**Homo sapiens SH3GLB1 Endophilin-B1 (entries 1 to 235 of 943)**

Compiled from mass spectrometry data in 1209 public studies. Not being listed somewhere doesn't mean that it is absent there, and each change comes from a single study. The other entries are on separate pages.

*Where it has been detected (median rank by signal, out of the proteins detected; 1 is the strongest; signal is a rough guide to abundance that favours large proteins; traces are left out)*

  epithelial cells: rank 100 of 2900 (1 study)
  hippocampal graft (Homo sapiens with Mus musculus): rank 390 of 7600 (1 study)
  coronary artery smooth muscle cells: rank 400 of 3600 (2 studies, 140 to 660)
  skin organoid epidermis: rank 770 of 7100 (1 study)
  UT-7 cells: rank 750 of 5900 (1 study)
  SaOS-2 cells: rank 720 of 5400 (2 studies, 290 to 1200)
  adipocytes: rank 610 of 3700 (2 studies, 490 to 730)
  cholangiocytes: rank 880 of 7500 (1 study)
  SU-DIPGXIII cells: rank 540 of 2600 (1 study)
  microglia: rank 920 of 7200 (1 study)
  osteoblasts: rank 910 of 7100 (1 study)
  HEL92.1.7 cells: rank 830 of 5800 (1 study)
  iPSC-derived endothelial cells: rank 890 of 6700 (1 study)
  THP-1 cells (Homo sapiens with Mycobacterium marinum): rank 610 of 3100 (1 study)
  subcutaneous adipose tissue: rank 620 of 3100 (4 studies, 500 to 700)
  bronchoalveolar lavage fluid: rank 770 of 4600 (1 study)
  SET-2 cells: rank 880 of 5900 (1 study)
  GAMG cells: rank 950 of 7000 (2 studies, 740 to 1200)
  sperm: rank 670 of 3300 (8 studies, middle half 570 to 730)
  iPSC-derived cardiac cells: rank 980 of 6800 (1 study)
  iPSC-derived dopaminergic neurons: rank 1100 of 8800 (1 study)
  ME-1 cells: rank 920 of 5800 (1 study)
  internal thoracic artery endothelial cells: rank 670 of 3000 (1 study)
  bone marrow mesenchymal stem cells: rank 770 of 4000 (3 studies, 680 to 940)
  endothelial colony forming cells: rank 1100 of 8300 (1 study)
  germinal vesicle oocytes: rank 960 of 6000 (1 study)
  A431 cells: rank 970 of 6200 (4 studies, 580 to 3400)
  SK-N-SH cells (Homo sapiens with Severe acute respiratory syndrome coronavirus 2): rank 850 of 4600 (1 study)
  UM-UC-3 cells: rank 800 of 4100 (2 studies, 91 to 1500)
  coronary artery endothelial cells: rank 780 of 3900 (4 studies, 680 to 1100)
  oocytes: rank 570 of 1900 (1 study)
  HK-2 cells (Homo sapiens with Severe acute respiratory syndrome coronavirus 2): rank 860 of 4300 (1 study)
  aortic endothelial cells: rank 1000 of 6100 (2 studies, 800 to 1300)
  pericytes (Homo sapiens with Severe acute respiratory syndrome coronavirus 2): rank 1100 of 6500 (1 study)
  Hs 578T cells: rank 1000 of 5600 (2 studies, 680 to 1400)
  NCI-H838 cells: rank 780 of 3100 (1 study)
  dermal fibroblasts: rank 1100 of 5700 (9 studies, middle half 990 to 1200)
  pericytes (Homo sapiens with Human immunodeficiency virus 1 with Severe acute respiratory syndrome coronavirus 2): rank 1100 of 6500 (1 study)
  H226 cells: rank 780 of 3100 (1 study)
  cardiac endothelial cells: rank 1300 of 8400 (1 study)
  temporal cortex: rank 980 of 4800 (2 studies, 650 to 1300)
  perirhinal cortex: rank 990 of 4900 (1 study)
  platelets: rank 790 of 3100 (7 studies, 620 to 1300)
  HUVEC: rank 1100 of 6000 (7 studies, 770 to 1500)
  RS4;11 cells: rank 1100 of 5800 (1 study)
  THP-1 macrophages (Homo sapiens with Vaccinia virus): rank 1200 of 7200 (1 study)
  CA1 region of hippocampus: rank 1100 of 5300 (1 study)
  KG-1a cells: rank 1100 of 6000 (1 study)
  HUVEC-CS cells: rank 1100 of 5900 (1 study)
  dermal lymphatic endothelial cells: rank 990 of 4600 (1 study)
  RD cells (Homo sapiens with Enterovirus A71): rank 740 of 2600 (1 study)
  liver endothelial cells: rank 1300 of 8400 (1 study)
  KG-1 cells: rank 1100 of 6000 (1 study)
  MDA-MB-231-LM2 cells: rank 1100 of 5600 (1 study)
  blood outgrowth endothelial cells: rank 1300 of 8300 (1 study)
  mitral valve: rank 800 of 3000 (1 study)
  bronchial epithelial cells (Homo sapiens with Severe acute respiratory syndrome coronavirus 2): rank 1100 of 5400 (1 study)
  A1847 cells: rank 980 of 4400 (1 study)
  pancreatic neuroendocrine neoplasm: rank 1200 of 7000 (1 study)
  myoblasts (Homo sapiens with Zika virus): rank 860 of 3300 (1 study)
  skin-derived mast cells: rank 960 of 4100 (1 study)
  AML blasts: rank 1100 of 5800 (2 studies, 870 to 1400)
  lung endothelial cells: rank 1400 of 8500 (1 study)
  testis: rank 940 of 3900 (2 studies, 590 to 1300)
  DAOY cells: rank 1200 of 5900 (2 studies, 1000 to 1300)
  iPSC-derived midbrain dopaminergic neurons: rank 1300 of 6800 (2 studies, 1100 to 1400)
  MD55A3 cells: rank 1300 of 7700 (1 study)
  bronchial epithelial cells (Homo sapiens with Severe acute respiratory syndrome-related coronavirus): rank 1100 of 5400 (1 study)
  2-cell embryo: rank 1200 of 6100 (1 study)
  kidney endothelial cells: rank 1400 of 8500 (1 study)
  entorhinal cortex: rank 1100 of 4800 (1 study)
  bone marrow stromal stem cells: rank 930 of 3700 (1 study)
  CD34+ hematopoietic stem/progenitor cells: rank 1300 of 7000 (1 study)
  brain microvascular endothelial cells: rank 1100 of 4900 (5 studies, 960 to 1100)
  osteosarcoma cells: rank 1300 of 7100 (1 study)
  hepatic progenitor cells: rank 900 of 3400 (1 study)
  IMR-90 cells: rank 1300 of 7500 (1 study)
  THP-1 macrophages: rank 980 of 4000 (10 studies, middle half 700 to 1100)
  QBI-293 cells: rank 1300 of 7000 (1 study)
  MFM223 and MDA-MB-231 cells: rank 1300 of 6900 (1 study)
  patient-derived tumoroids: rank 1300 of 6600 (1 study)
  RERF-LC-KJ cells: rank 900 of 3300 (1 study)
  HPNE cells: rank 1100 of 4900 (1 study)
  brain endothelial cells: rank 1500 of 8500 (1 study)
  T-ALL cells: rank 1400 of 7500 (1 study)
  iPSC-derived myoblasts: rank 1200 of 5700 (1 study)
  hepatic stellate cells: rank 1300 of 6400 (1 study)
  SK-MEL-147 cells: rank 1400 of 8000 (1 study)
  OV81.2 cells: rank 1400 of 7200 (1 study)
  hematopoietic stem cells: rank 950 of 3500 (1 study)
  RD cells: rank 1400 of 7700 (2 studies, 1000 to 1800)
  leukemic stem/progenitor cells: rank 1400 of 7800 (1 study)
  synovial membrane: rank 1400 of 7000 (1 study)
  left atrium: rank 1200 of 5300 (1 study)
  endothelial cells: rank 1100 of 4300 (1 study)
  bronchial epithelial cells: rank 1000 of 3700 (3 studies, 650 to 1800)
  CD4+ T cells: rank 1400 of 7700 (3 studies, 1400 to 3700)
  dental pulp stem cells: rank 1100 of 4400 (1 study)
  KGN cells: rank 1100 of 4100 (3 studies, 940 to 1100)
  EGI-1 cells: rank 1300 of 5800 (1 study)
  naive B cells: rank 960 of 3300 (2 studies, 780 to 1100)
  heart left ventricle: rank 1200 of 5500 (3 studies, 690 to 1900)
  visceral adipose tissue: rank 800 of 2300 (3 studies, 470 to 1000)
  glioma stem cells: rank 1400 of 7000 (3 studies, 1400 to 1500)
  testicular peritubular cells: rank 860 of 2600 (2 studies, 740 to 980)
  OVSAHO cells: rank 1200 of 5000 (1 study)
  colon goblet cells: rank 1400 of 6800 (1 study)
  breast: rank 1300 of 5900 (3 studies, 820 to 2500)
  umbilical vein endothelial cells: rank 1300 of 5400 (5 studies, 1200 to 1600)
  MO3.13 cells: rank 880 of 2600 (2 studies, 780 to 980)
  SD-1 cells: rank 1300 of 5700 (1 study)
  Panc-1 cells: rank 1300 of 5600 (8 studies, middle half 1000 to 1600)
  peripheral blood mononuclear cells: rank 1300 of 5900 (5 studies, 1200 to 1700)
  intestinal organoid monolayers (Homo sapiens with microbial community): rank 1400 of 6300 (1 study)
  synovial fibroblasts: rank 1100 of 4100 (2 studies, 980 to 1200)
  blood platelets: rank 890 of 2600 (4 studies, 520 to 1300)
  MEG-01 cells: rank 1500 of 7300 (2 studies, 1400 to 1600)
  BT-549 cells: rank 1400 of 5900 (4 studies, 780 to 2200)
  iPSC-derived astrocytes (Homo sapiens with JC polyomavirus): rank 1500 of 7600 (1 study)
  brain organoids (Homo sapiens with Oropouche virus): rank 1300 of 5200 (1 study)
  adipose-derived stem cells: rank 980 of 3100 (1 study)
  iPSC-derived cardiomyocytes: rank 1400 of 6000 (7 studies, 980 to 2900)
  articular chondrocytes: rank 1500 of 7200 (1 study)
  NCI-H1650 cells: rank 1000 of 3300 (1 study)
  B cells: rank 1200 of 4400 (2 studies, 840 to 1500)
  liver spheroids: rank 1400 of 5900 (1 study)
  mobilized peripheral blood CD34+ cells: rank 1600 of 8300 (1 study)
  Mast97 cells: rank 1700 of 8700 (1 study)
  SKM-1 cells: rank 1400 of 6000 (1 study)
  stem cell-derived cardiomyocyte aggregates: rank 1100 of 4000 (1 study)
  glioblastoma cells: rank 1400 of 6400 (5 studies, 460 to 1900)
  SK-MEL-239 cells: rank 1200 of 4700 (1 study)
  triple-negative breast cancer cells: rank 860 of 2300 (1 study)
  lentoid bodies: rank 1700 of 8700 (1 study)
  gingival fibroblasts (Homo sapiens with Human alphaherpesvirus 1): rank 1300 of 5200 (1 study)
  giant cell tumor of bone cells: rank 1500 of 7000 (1 study)
  right atrium: rank 1300 of 5200 (2 studies, 1300 to 1400)
  AC16 cells (Homo sapiens with Severe acute respiratory syndrome coronavirus 2): rank 1200 of 4400 (1 study)
  myospheres: rank 910 of 2500 (1 study)
  cortical organoids: rank 1300 of 4900 (4 studies, 920 to 1700)
  COR-L24 cells: rank 1700 of 8500 (1 study)
  neuroepithelial stem cells: rank 1000 of 3200 (1 study)
  OKF6/TERT1 cells: rank 1200 of 4100 (1 study)
  SiHa cells (Homo sapiens with Human papillomavirus type 16): rank 1200 of 3900 (1 study)
  cancer-associated fibroblasts: rank 1500 of 6700 (2 studies, 1300 to 1700)
  left ventricle: rank 1300 of 5000 (5 studies, 1300 to 1700)
  peripheral blood leukocytes: rank 1200 of 4100 (1 study)
  A431/CCKBR cells: rank 1100 of 3500 (1 study)
  brown adipocytes: rank 1000 of 3100 (1 study)
  liver sinusoidal endothelial cells: rank 1500 of 6800 (1 study)
  intestinal epithelial cell monolayers: rank 1400 of 5500 (1 study)
  choroid plexus organoids: rank 1500 of 6300 (1 study)
  LS1034 cells: rank 1700 of 7900 (1 study)
  OECM-1 cells: rank 1500 of 6700 (1 study)
  infrarenal aorta: rank 910 of 2300 (1 study)
  myoblasts: rank 980 of 2700 (2 studies)
  PANC-1 and stellate cell co-culture: rank 890 of 2200 (1 study)
  MNT-1 cells: rank 1400 of 5800 (2 studies, 1100 to 1800)
  PEO1 cells: rank 1500 of 6300 (1 study)
  fibroblastic foci: rank 980 of 2700 (1 study)
  B-ALL cells: rank 810 of 1800 (1 study)
  bone marrow mesenchymal stromal cells: rank 1300 of 4800 (2 studies, 1100 to 1600)
  HMEC-1 cells: rank 1100 of 3300 (1 study)
  T-REx-293 cells: rank 1600 of 7100 (2 studies, 1500 to 1700)
  MRC-5 cells: rank 1100 of 3500 (1 study)
  BJ-5ta cells: rank 1500 of 6400 (1 study)
  esophageal epithelium: rank 950 of 2500 (1 study)
  tumor: rank 1500 of 6200 (1 study)
  U251 cells: rank 1600 of 6600 (2 studies, 1100 to 2000)
  esophagus: rank 1300 of 4600 (4 studies, 1000 to 1800)
  cartilage chondrocytes: rank 1100 of 3100 (1 study)
  colorectal adenoma: rank 1400 of 5200 (2 studies, 1300 to 1500)
  HBEC3-KT cells: rank 1300 of 4600 (1 study)
  H4 cells: rank 1400 of 5100 (1 study)
  cardiac organoids: rank 1400 of 5200 (2 studies, 1300 to 1500)
  PSN1 cells: rank 1800 of 8900 (1 study)
  HaCaT cells (Homo sapiens with Human alphaherpesvirus 1): rank 1500 of 5800 (1 study)
  HCCLM3 cells: rank 1500 of 5800 (1 study)
  ARPE-19 cells: rank 1600 of 6600 (2 studies, 1300 to 1900)
  nasal mucosa: rank 1200 of 4000 (1 study)
  LX-2 cells: rank 1700 of 7300 (2 studies, 1600 to 1800)
  pericytes: rank 1600 of 6500 (1 study)
  urinary bladder: rank 1300 of 4600 (1 study)
  muscle-tendon tissue: rank 1100 of 3000 (1 study)
  induced neurons: rank 1500 of 5900 (5 studies, 800 to 2300)
  kidney tubular epithelial cells: rank 1900 of 9200 (1 study)
  HCA2 fibroblasts: rank 870 of 2000 (1 study)
  imBMEP-A cells: rank 1200 of 3500 (1 study)
  glomeruli: rank 1200 of 3800 (2 studies, 920 to 1500)
  SK-BR-3 cells: rank 1500 of 5600 (3 studies, 910 to 1900)
  breast tumor: rank 1300 of 4400 (6 studies, 1100 to 3000)
  fibroblasts (Homo sapiens with human cytomegalovirus): rank 1600 of 6600 (1 study)
  MDA-MB-231 cells: rank 1300 of 4600 (36 studies, middle half 1200 to 1700)
  Burkitt lymphoma tumor: rank 1400 of 4900 (1 study)
  iPSC-derived neurons: rank 1600 of 6800 (6 studies, 1200 to 3100)
  organotypic epidermis: rank 1600 of 6700 (1 study)
  hippocampus: rank 1300 of 4200 (3 studies, 1200 to 1400)
  diffuse intrinsic pontine glioma cells: rank 1000 of 2600 (1 study)
  mesenchymal stem cells: rank 1400 of 4800 (4 studies, 1100 to 1800)
  hCMEC/D3 cells: rank 1500 of 5500 (2 studies, 1300 to 1700)
  keratinocytes: rank 1300 of 4100 (6 studies, 760 to 1700)
  RPE1 cells: rank 1200 of 3800 (4 studies, 790 to 1500)
  cardiac fibroblasts: rank 1100 of 3200 (2 studies, 1100 to 1200)
  MDA-MB-436 cells: rank 820 of 1600 (1 study)
  ovarian tumor: rank 1700 of 7300 (3 studies, 1600 to 2600)
  glioblastoma tumor: rank 1100 of 3100 (1 study)
  SW1990 cells: rank 1700 of 7000 (1 study)
  interventricular septum: rank 1500 of 5400 (1 study)
  high-grade glioma: rank 1200 of 3500 (2 studies, 870 to 1500)
  myotubes: rank 1000 of 2500 (3 studies, 27 to 1300)
  ES-2 cells: rank 1400 of 4800 (1 study)
  iPSC-derived microglia: rank 1700 of 6500 (3 studies, 1700 to 1900)
  prostate cancer organoids: rank 1700 of 7100 (1 study)
  medulloblastoma tumor: rank 1900 of 8300 (1 study)
  SK-MEL-28 cells: rank 1700 of 7000 (2 studies, 1300 to 2200)
  midbrain organoids: rank 1400 of 4400 (2 studies, 800 to 2000)
  lung tumor: rank 1400 of 4700 (5 studies, 980 to 2000)
  iPSC-derived macrophages: rank 1400 of 4500 (4 studies, 980 to 2200)
  Flp-In 293 cells: rank 1800 of 7700 (1 study)
  granulosa cells: rank 1300 of 4000 (4 studies, 1300 to 1700)
  luminal progenitor cells: rank 1600 of 5800 (1 study)
  colon: rank 1400 of 4300 (8 studies, middle half 1200 to 1600)
  OE19 cells: rank 1200 of 3200 (1 study)
  SNU-475 cells: rank 670 of 1000 (1 study)
  BJ fibroblasts: rank 1000 of 2500 (1 study)
  WM239A cells: rank 1800 of 7200 (1 study)
  bone marrow stromal cells: rank 1100 of 2800 (2 studies, 910 to 1300)
  carotid artery: rank 980 of 2200 (1 study)
  monocytes: rank 1100 of 2900 (4 studies, 930 to 1600)
  hTERT RPE-1 cells: rank 1800 of 7100 (3 studies, 990 to 2300)
  heart: rank 1200 of 3500 (4 studies, 950 to 1800)
  memory T cells: rank 1600 of 5500 (1 study)
  peripheral blood AML blasts: rank 1600 of 5500 (1 study)
  pancreatic tumor: rank 1500 of 5100 (4 studies, 1200 to 1800)
  HEK293T cells: rank 1600 of 5400 (43 studies, middle half 1200 to 1900)